== Sorbitol dehydrogenase (tms1) in Schizosaccharomyces pombe ==

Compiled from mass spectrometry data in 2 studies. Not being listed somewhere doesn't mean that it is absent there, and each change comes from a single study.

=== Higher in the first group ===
  phosphate-free medium for 4 h vs before starvation [Schizosaccharomyces pombe whole-cell lysates]: 2.9×
  phosphate-free medium for 8 h vs before starvation [Schizosaccharomyces pombe whole-cell lysates]: 7.9×
  phosphate-free medium for 12 h vs before starvation [Schizosaccharomyces pombe whole-cell lysates]: 9.3×
  phosphate-free medium for 24 h vs before starvation [Schizosaccharomyces pombe whole-cell lysates]: 9.5×
  phosphate starvation for 12 h vs phosphate-replete medium [culture medium of Schizosaccharomyces pombe cells grown in defined synthetic medium for 12 h]: 5.6× (n=3)